Trypanosoma brucei XAC1 – PBP1-interacting protein XAC1

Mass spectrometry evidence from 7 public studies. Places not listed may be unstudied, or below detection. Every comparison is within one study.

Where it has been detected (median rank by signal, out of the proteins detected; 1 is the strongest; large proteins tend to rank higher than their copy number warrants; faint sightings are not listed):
bloodstream form: rank 700 of 3900 (1 study)
bloodstream-form parasites (Trypanosoma brucei brucei with Mus musculus): rank 1100 of 5300 (1 study)
cultured cells: rank 1200 of 3600 (5 studies, 620 to 2400)